## rcan-1, Calcipressin-like protein, Caenorhabditis elegans

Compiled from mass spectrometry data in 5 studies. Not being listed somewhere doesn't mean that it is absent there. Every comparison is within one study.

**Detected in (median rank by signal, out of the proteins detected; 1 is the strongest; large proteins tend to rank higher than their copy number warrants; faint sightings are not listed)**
- whole animal: rank 3200 of 6000 (1 study)
- whole body: rank 3300 of 5800 (2 studies, 3100 to 3400)
- L4 larva: rank 4000 of 6000 (1 study)

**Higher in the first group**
- day 6 vs day 0, wild type, in insoluble protein aggregates from Caenorhabditis elegans: 2.1× (n=3)

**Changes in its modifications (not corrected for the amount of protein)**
- S202 phosphorylation (P53806): daf-15 knockdown vs control, in L1 larvae of Caenorhabditis elegans: 9.3× lower (n=10)